Title: Large ribosomal subunit protein bL28 (rpmB), Francisella tularensis

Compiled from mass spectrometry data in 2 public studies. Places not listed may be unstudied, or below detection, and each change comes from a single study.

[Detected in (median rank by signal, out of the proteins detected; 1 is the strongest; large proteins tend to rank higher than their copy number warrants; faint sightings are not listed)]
• cultured cells [rank 100 of 1300 (1 study)]

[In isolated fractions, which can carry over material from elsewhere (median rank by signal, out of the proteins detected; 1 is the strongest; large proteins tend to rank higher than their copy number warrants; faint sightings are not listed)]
• cultured cells, membranes [rank 54 of 1100 (1 study)]

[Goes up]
• lpxL null mutant vs wild type, both at 21 °C — membrane-enriched fraction of Francisella tularensis subsp. novicida U112 cultures — 1.6x (n=3)

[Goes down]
• lpxD1 null mutant vs wild type, both at 21 °C — membrane-enriched fraction of Francisella tularensis subsp. novicida U112 cultures — 1.7x (n=3)